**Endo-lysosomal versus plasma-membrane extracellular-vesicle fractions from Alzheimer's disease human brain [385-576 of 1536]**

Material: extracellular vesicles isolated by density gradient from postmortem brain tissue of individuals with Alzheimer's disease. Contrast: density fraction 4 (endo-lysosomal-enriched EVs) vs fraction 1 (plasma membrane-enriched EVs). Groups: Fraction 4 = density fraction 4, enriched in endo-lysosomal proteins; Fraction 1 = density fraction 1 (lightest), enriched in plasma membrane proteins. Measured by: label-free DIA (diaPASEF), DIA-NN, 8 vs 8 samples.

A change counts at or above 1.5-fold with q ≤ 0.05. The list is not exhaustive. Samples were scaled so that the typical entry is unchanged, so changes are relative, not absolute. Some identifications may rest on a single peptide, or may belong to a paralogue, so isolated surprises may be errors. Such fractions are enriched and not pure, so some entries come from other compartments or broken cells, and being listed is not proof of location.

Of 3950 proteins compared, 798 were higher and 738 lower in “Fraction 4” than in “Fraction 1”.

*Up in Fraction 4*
SNX3 (Sorting nexin-3): 3.1x, 4/4 agree, q=0.01; TMED5 (Transmembrane emp24 domain-containing protein 5): 3.1x, 5/5 agree, q=0.004; EXOC2 (Exocyst complex component 2): 3.1x, 7/7 agree, q=0.0005; COX4I1 (Cytochrome c oxidase subunit 4 isoform 1, mitochondrial): 3.1x, 8/8 agree, q=1e-05; CLSTN3 (Calsyntenin-3): 3.1x, 4/4 agree, q=0.02; RDH11 (Retinol dehydrogenase 11): 3.1x, 7/7 agree, q=0.001; PTGES3 (Prostaglandin E synthase 3): 3.1x, 8/8 agree, q=0.0001; CISD2 (CDGSH iron-sulfur domain-containing protein 2): 3.1x, 8/8 agree, q=4e-05; CORO2B (Coronin-2B): 3.1x, 7/7 agree, q=0.0005; TMBIM1 (Protein lifeguard 3): 3.1x, 7/7 agree, q=0.0002; PGAP1 (GPI inositol-deacylase): 3.1x, 8/8 agree, q=0.0001.
VPS52 (Vacuolar protein sorting-associated protein 52 homolog): 3.1x, 6/6 agree, q=0.001; SCAI (Protein SCAI): 3.1x, 8/8 agree, q=7e-05; GCLM (Glutamate--cysteine ligase regulatory subunit): 3x, 4/4 agree, q=0.009; PGRMC1 (Membrane-associated progesterone receptor component 1): 3x, 6/6 agree, q=0.004; ATP2A2 (Sarcoplasmic/endoplasmic reticulum calcium ATPase 2): 3x, 8/8 agree, q=5e-05; UQCRQ (Cytochrome b-c1 complex subunit 8): 3x, 8/8 agree, q=0.0003; ARL6IP1 (ADP-ribosylation factor-like protein 6-interacting protein 1): 3x, 7/7 agree, q=0.0005; RAP1GAP (Rap1 GTPase-activating protein 1): 3x, 6/6 agree, q=0.001; ICA1 (Islet cell autoantigen 1): 3x, 2/2 agree, q=0.05; EXOC1 (Exocyst complex component 1): 3x, 5/6 agree, q=0.004; CCK (Cholecystokinin): 3x, 4/4 agree, q=0.008.
ARFGEF3 (Brefeldin A-inhibited guanine nucleotide-exchange protein 3): 3x, 3/3 agree, q=0.02; NOMO3/NOMO1/NOMO2 (BOS complex subunit NOMO3): 3x, 6/6 agree, q=0.004; TMEM41B (Transmembrane protein 41B): 3x, 4/4 agree, q=0.02; AP1S2/AP1S1 (AP-1 complex subunit sigma-2): 3x, 4/4 agree, q=0.01; MLEC (Malectin): 3x, 8/8 agree, q=0.0005; TMED4 (Transmembrane emp24 domain-containing protein 4): 3x, 6/6 agree, q=0.0008; UQCRB (Cytochrome b-c1 complex subunit 7): 3x, 8/8 agree, q=9e-05; MTX2 (Metaxin-2): 3x, 7/7 agree, q=0.0008; MT-ND4 (NADH-ubiquinone oxidoreductase chain 4): 3x, 7/7 agree, q=0.001; MTCL3 (Microtubule cross-linking factor 3): 3x, 6/6 agree, q=0.0006; LIN7C (Protein lin-7 homolog C): 3x, 5/5 agree, q=0.002.
ARHGEF9/SPATA13/ARHGEF4 (Rho guanine nucleotide exchange factor 9): 3x, 4/5 agree, q=0.04; TMEM63C (Osmosensitive cation channel TMEM63C): 3x, 6/6 agree, q=0.004; SLC25A11 (Mitochondrial 2-oxoglutarate/malate carrier protein): 3x, 8/8 agree, q=0.0001; ABLIM2 (Actin-binding LIM protein 2): 2.9x, 7/7 agree, q=0.0007; AP3B2 (AP-3 complex subunit beta-2): 2.9x, 6/7 agree, q=0.002; PIP4K2C (Phosphatidylinositol 5-phosphate 4-kinase type-2 gamma): 2.9x, 8/8 agree, q=0.0004; PCSK1 (Neuroendocrine convertase 1): 2.9x, 6/6 agree, q=0.007; MT-CO3 (Cytochrome c oxidase subunit 3): 2.9x, 8/8 agree, q=0.0005; AGPAT4 (1-acyl-sn-glycerol-3-phosphate acyltransferase delta): 2.9x, 4/4 agree, q=0.008; SNX27 (Sorting nexin-27): 2.9x, 4/5 agree, q=0.03; TMEM33 (Transmembrane protein 33): 2.9x, 8/8 agree, q=0.0002.
BCAP29 (B-cell receptor-associated protein 29): 2.9x, 7/8 agree, q=0.002; ANKH (Mineralization regulator ANKH): 2.9x, 8/8 agree, q=0.0006; DEFA1/DEFA3 (Neutrophil defensin 1): 2.9x, 4/5 agree, q=0.01; SEC62 (Translocation protein SEC62): 2.9x, 8/8 agree, q=0.0002; BSCL2 (Seipin): 2.9x, 7/7 agree, q=0.0002; POMGNT2 (Protein O-linked-mannose beta-1,4-N-acetylglucosaminyltransferase 2): 2.9x, 8/8 agree, q=0.0001; SFXN5 (Sideroflexin-5): 2.9x, 7/7 agree, q=0.0005; SFXN3 (Sideroflexin-3): 2.9x, 8/8 agree, q=0.0006; SCD5 (Stearoyl-CoA desaturase 5): 2.8x, 3/3 agree, q=0.03; PTAFR (Platelet-activating factor receptor): 2.8x, 4/4 agree, q=0.03; STAT1 (Signal transducer and activator of transcription 1-alpha/beta): 2.8x, 3/3 agree, q=0.02.
CDC42BPB (Serine/threonine-protein kinase MRCK beta): 2.8x, 6/6 agree, q=0.001; FAM234B (Protein FAM234B): 2.8x, 8/8 agree, q=0.0003; HEPACAM (Hepatic and glial cell adhesion molecule): 2.8x, 8/8 agree, q=7e-05; PRKCE (Protein kinase C epsilon type): 2.8x, 8/8 agree, q=0.002; ELOC (Elongin-C): 2.8x, 8/8 agree, q=0.0004; DNAJB4 (DnaJ homolog subfamily B member 4): 2.8x, 6/6 agree, q=0.003; EXOC7 (Exocyst complex component 7): 2.8x, 8/8 agree, q=0.005; TIMM17B (Mitochondrial import inner membrane translocase subunit Tim17-B): 2.8x, 7/7 agree, q=0.005; RTN4 (Reticulon-4): 2.8x, 8/8 agree, q=0.0001; HHATL (Protein-cysteine N-palmitoyltransferase HHAT-like protein): 2.8x, 6/6 agree, q=0.002; TFRC (Transferrin receptor protein 1): 2.8x, 7/8 agree, q=0.004.
FYN (Tyrosine-protein kinase Fyn): 2.8x, 7/8 agree, q=0.0006; CANX (Calnexin): 2.8x, 8/8 agree, q=1e-05; CDK16/CDK18 (Cyclin-dependent kinase 16): 2.8x, 4/5 agree, q=0.02; MT-ND5 (NADH-ubiquinone oxidoreductase chain 5): 2.8x, 8/8 agree, q=0.0008; PHACTR1 (Phosphatase and actin regulator 1): 2.8x, 3/3 agree, q=0.04; NRBP1 (Nuclear receptor-binding protein): 2.8x, 7/8 agree, q=0.007; SURF4 (Surfeit locus protein 4): 2.8x, 8/8 agree, q=0.0001; CTPS1 (CTP synthase 1): 2.8x, 5/6 agree, q=0.02; PI4KA (Phosphatidylinositol 4-kinase alpha): 2.8x, 8/8 agree, q=0.0001; NAP1L1 (Nucleosome assembly protein 1-like 1): 2.8x, 8/8 agree, q=0.0005; FZD7 (Frizzled-7): 2.8x, 5/5 agree, q=0.004.
BCAP31 (B-cell receptor-associated protein 31): 2.8x, 7/8 agree, q=0.0003; AP1S1 (AP-1 complex subunit sigma-1A): 2.8x, 4/4 agree, q=0.02; CLPTM1L (Lipid scramblase CLPTM1L): 2.8x, 7/7 agree, q=0.003; DNAJA2 (DnaJ homolog subfamily A member 2): 2.8x, 8/8 agree, q=0.0003; LRP1 (Prolow-density lipoprotein receptor-related protein 1): 2.8x, 8/8 agree, q=2e-05; EMC1 (ER membrane protein complex subunit 1): 2.8x, 8/8 agree, q=7e-05; TMCO1 (Calcium load-activated calcium channel): 2.8x, 8/8 agree, q=0.0004; MADD (MAP kinase-activating death domain protein): 2.7x, 5/5 agree, q=0.01; JUP/CTNNB1 (Junction plakoglobin): 2.7x, 7/7 agree, q=0.0006; TNPO1 (Transportin-1): 2.7x, 5/6 agree, q=0.01; ANK2 (Ankyrin-2): 2.7x, 8/8 agree, q=3e-05.
STX8 (Syntaxin-8): 2.7x, 7/7 agree, q=0.002; AP3B1 (AP-3 complex subunit beta-1): 2.7x, 7/8 agree, q=0.008; TMX4 (Thioredoxin-related transmembrane protein 4): 2.7x, 8/8 agree, q=0.0005; GHITM (Growth hormone-inducible transmembrane protein): 2.7x, 7/7 agree, q=0.0003; DCLK2 (Serine/threonine-protein kinase DCLK2): 2.7x, 6/6 agree, q=0.002; TMEM109 (Voltage-gated monoatomic cation channel TMEM109): 2.7x, 3/3 agree, q=0.03; APOL2 (Apolipoprotein L2): 2.7x, 4/4 agree, q=0.01; ALG9 (Alpha-1,2-mannosyltransferase ALG9): 2.7x, 6/7 agree, q=0.005.

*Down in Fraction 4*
ENO1/ENO2/ENO3 (Alpha-enolase): 2.4x, 8/8 agree, q=0.0001; BST1 (ADP-ribosyl cyclase/cyclic ADP-ribose hydrolase 2): 2.4x, 8/8 agree, q=0.002; SERPING1 (Plasma protease C1 inhibitor): 2.4x, 7/7 agree, q=0.002; TST (Thiosulfate sulfurtransferase): 2.4x, 8/8 agree, q=0.0003; QDPR (Dihydropteridine reductase): 2.4x, 8/8 agree, q=0.0001; EIF4B (Eukaryotic translation initiation factor 4B): 2.4x, 7/8 agree, q=0.01; RAB11B (Ras-related protein Rab-11B): 2.4x, 7/7 agree, q=0.002; HBB (Hemoglobin subunit beta): 2.3x, 8/8 agree, q=3e-05; NIPSNAP3B (Protein NipSnap homolog 3B): 2.3x, 8/8 agree, q=0.0004; GDA (Guanine deaminase): 2.3x, 8/8 agree, q=0.0002; ADH5 (Alcohol dehydrogenase class-3): 2.3x, 8/8 agree, q=0.0002; UBE2I (SUMO-conjugating enzyme UBC9): 2.3x, 8/8 agree, q=0.002; ALDH1A2/ALDH1A1/ALDH2/… (Retinal dehydrogenase 2): 2.3x, 6/7 agree, q=0.03; EWSR1 (RNA-binding protein EWS): 2.3x, 7/7 agree, q=0.0006; KGD4 (Alpha-ketoglutarate dehydrogenase component 4): 2.3x, 6/8 agree, q=0.006; NAXD (ATP-dependent (S)-NAD(P)H-hydrate dehydratase): 2.3x, 8/8 agree, q=0.0001; PSMB3 (Proteasome subunit beta type-3): 2.3x, 8/8 agree, q=0.0002; CNOT1 (CCR4-NOT transcription complex subunit 1): 2.3x, 7/8 agree, q=0.01; RAP2A/RAP2B/RAP2C (Ras-related protein Rap-2a): 2.3x, 8/8 agree, q=8e-05.
GLOD4 (Glyoxalase domain-containing protein 4): 2.3x, 7/8 agree, q=0.001; BCAT1 (Branched-chain-amino-acid aminotransferase, cytosolic): 2.3x, 8/8 agree, q=0.001; HAGH (Hydroxyacylglutathione hydrolase, mitochondrial): 2.3x, 8/8 agree, q=0.0001; HIBADH (3-hydroxyisobutyrate dehydrogenase, mitochondrial): 2.3x, 8/8 agree, q=0.0001; GSTM4 (Glutathione S-transferase Mu 4): 2.3x, 3/3 agree, q=0.006; RAC2/RAC3/RAC1 (Ras-related C3 botulinum toxin substrate 2): 2.3x, 8/8 agree, q=0.0001; B2M (Beta-2-microglobulin): 2.3x, 7/8 agree, q=0.003; ALDOA (Fructose-bisphosphate aldolase A): 2.3x, 8/8 agree, q=0.0001; ALAD (Delta-aminolevulinic acid dehydratase): 2.3x, 8/8 agree, q=0.0001; DENR (Density-regulated protein): 2.3x, 8/8 agree, q=0.003; FGG (Fibrinogen gamma chain): 2.3x, 8/8 agree, q=6e-05; DPP3 (Dipeptidyl peptidase 3): 2.3x, 8/8 agree, q=0.0003; SPTA1 (Spectrin alpha chain, erythrocytic 1): 2.3x, 3/3 agree, q=0.02; PPP1R11 (E3 ubiquitin-protein ligase PPP1R11): 2.3x, 6/7 agree, q=0.02; SYNPO (Synaptopodin): 2.3x, 7/7 agree, q=0.01; PKM (Pyruvate kinase PKM): 2.3x, 8/8 agree, q=0.0001; PRDX6 (Peroxiredoxin-6): 2.3x, 8/8 agree, q=0.0001; THOP1 (Thimet oligopeptidase): 2.3x, 8/8 agree, q=0.0002; ACADS (Short-chain specific acyl-CoA dehydrogenase, mitochondrial): 2.3x, 7/8 agree, q=0.01.
SMPDL3B (Acid sphingomyelinase-like phosphodiesterase 3b): 2.3x, 6/6 agree, q=0.004; UROD (Uroporphyrinogen decarboxylase): 2.3x, 8/8 agree, q=0.0002; DUT (Deoxyuridine 5'-triphosphate nucleotidohydrolase, mitochondrial): 2.3x, 6/6 agree, q=0.02; ADISSP (Adipose-secreted signaling protein): 2.3x, 8/8 agree, q=0.0005; SOWAHA (Ankyrin repeat domain-containing protein SOWAHA): 2.3x, 5/5 agree, q=0.02; GNAO1 (Guanine nucleotide-binding protein G(o) subunit alpha): 2.3x, 8/8 agree, q=4e-05; INPP1 (Inositol polyphosphate 1-phosphatase): 2.3x, 8/8 agree, q=0.001; NT5C (5'(3')-deoxyribonucleotidase, cytosolic type): 2.3x, 8/8 agree, q=0.0009; CHORDC1 (Cysteine and histidine-rich domain-containing protein 1): 2.3x, 8/8 agree, q=0.0006; TARS3/TARS1 (Threonine--tRNA ligase 2, cytoplasmic): 2.3x, 8/8 agree, q=0.002; PSMB5 (Proteasome subunit beta type-5): 2.3x, 8/8 agree, q=0.0002; MDH1 (Malate dehydrogenase, cytoplasmic): 2.2x, 7/8 agree, q=0.0006; TNR (Tenascin-R): 2.2x, 8/8 agree, q=0.0005; ACSS3 (Acyl-CoA synthetase short-chain family member 3, mitochondrial): 2.2x, 6/6 agree, q=0.006; AHCY (Adenosylhomocysteinase): 2.2x, 8/8 agree, q=4e-05; PSMB8 (Proteasome subunit beta type-8): 2.2x, 8/8 agree, q=0.0001; ATG16L1 (Autophagy-related protein 16-1): 2.2x, 4/4 agree, q=0.03; UPF2 (Regulator of nonsense transcripts 2): 2.2x, 7/8 agree, q=0.01; LRRC57 (Leucine-rich repeat-containing protein 57): 2.2x, 8/8 agree, q=0.0004.
GMDS (GDP-mannose 4,6 dehydratase): 2.2x, 8/8 agree, q=0.0006; UBE2L3 (Ubiquitin-conjugating enzyme E2 L3): 2.2x, 8/8 agree, q=0.0004; FTO (Alpha-ketoglutarate-dependent dioxygenase FTO): 2.2x, 7/7 agree, q=0.009; ACAA2 (3-ketoacyl-CoA thiolase, mitochondrial): 2.2x, 8/8 agree, q=0.0004; PPAT (Amidophosphoribosyltransferase): 2.2x, 8/8 agree, q=0.0009; ASRGL1 (Isoaspartyl peptidase/L-asparaginase): 2.2x, 7/7 agree, q=0.0005; ADA (Adenosine deaminase): 2.2x, 4/4 agree, q=0.01; MPST (3-mercaptopyruvate sulfurtransferase): 2.2x, 7/8 agree, q=0.008; PGM1 (Phosphoglucomutase-1): 2.2x, 8/8 agree, q=0.0001; PGK1 (Phosphoglycerate kinase 1): 2.2x, 8/8 agree, q=0.0004; GDI2 (Rab GDP dissociation inhibitor beta): 2.2x, 8/8 agree, q=2e-05; SORD (Sorbitol dehydrogenase): 2.2x, 7/8 agree, q=0.0004; IMPA1 (Inositol monophosphatase 1): 2.2x, 8/8 agree, q=0.0003; CRYM (Ketimine reductase mu-crystallin): 2.2x, 8/8 agree, q=0.0002; ALDH7A1 (Alpha-aminoadipic semialdehyde dehydrogenase): 2.2x, 8/8 agree, q=0.0001; SVIP (Small VCP/p97-interacting protein): 2.2x, 7/8 agree, q=0.008; PCBD1 (Pterin-4-alpha-carbinolamine dehydratase): 2.2x, 8/8 agree, q=0.001; SELENBP1 (Methanethiol oxidase): 2.2x, 8/8 agree, q=5e-05; FABP3 (Fatty acid-binding protein, heart): 2.2x, 8/8 agree, q=0.0002.
GATM (Glycine amidinotransferase, mitochondrial): 2.2x, 8/8 agree, q=0.0003; ACYP1 (Acylphosphatase-1): 2.2x, 8/8 agree, q=0.0003; CFB (Complement factor B): 2.2x, 6/6 agree, q=0.03; PRKG1 (cGMP-dependent protein kinase 1): 2.2x, 6/6 agree, q=0.02; NRAS/KRAS (GTPase NRas): 2.2x, 6/8 agree, q=0.01; NPM1 (Nucleophosmin): 2.2x, 7/8 agree, q=0.01; CYRIB (CYFIP-related Rac1 interactor B): 2.2x, 8/8 agree, q=6e-05; GM2A (Ganglioside GM2 activator): 2.2x, 7/8 agree, q=0.006; S100B (Protein S100-B): 2.2x, 7/8 agree, q=0.02; PROS1 (Vitamin K-dependent protein S): 2.2x, 5/5 agree, q=0.02; RALB (Ras-related protein Ral-B): 2.2x, 8/8 agree, q=0.002; CRMP1/DPYSL3/DPYSL2 (Dihydropyrimidinase-related protein 1): 2.2x, 8/8 agree, q=4e-05; GSR (Glutathione reductase, mitochondrial): 2.2x, 8/8 agree, q=7e-05; SUSD2 (Sushi domain-containing protein 2): 2.2x, 8/8 agree, q=0.001; C3 (Complement C3): 2.2x, 8/8 agree, q=9e-05; PPP1R1B (Protein phosphatase 1 regulatory subunit 1B): 2.2x, 6/6 agree, q=0.03; CRYZL1 (Quinone oxidoreductase-like protein 1): 2.2x, 7/8 agree, q=0.03; IGHG1 (Immunoglobulin heavy constant gamma 1): 2.2x, 8/8 agree, q=0.0002; PDXP (Chronophin): 2.2x, 8/8 agree, q=0.0002.
ACAT1 (Acetyl-CoA acetyltransferase, mitochondrial): 2.2x, 7/8 agree, q=0.003.